## clh-6 (Chloride channel protein), Caenorhabditis elegans

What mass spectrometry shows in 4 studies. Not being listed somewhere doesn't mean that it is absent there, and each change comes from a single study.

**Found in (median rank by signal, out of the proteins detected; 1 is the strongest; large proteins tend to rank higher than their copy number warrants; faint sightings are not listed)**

- young adult [no. 2800 of 5200 (2 studies, 2200 to 3300)]

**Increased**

- day 5 vs day 1 of adulthood, wild type, in whole adult C. elegans worms: 2x (n=4)
- day 15 vs day 1 of adulthood, wild type, in whole adult C. elegans worms: 2.4x (n=4)
- adult day 12 vs adult day 2, both control RNAi, in whole adult Caenorhabditis elegans worms fed E. coli HT115: 1.6x (n=5)

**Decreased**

- tif-1A RNAi vs control RNAi at adult day 12, in whole adult Caenorhabditis elegans worms fed E. coli HT115: 1.6x (n=5)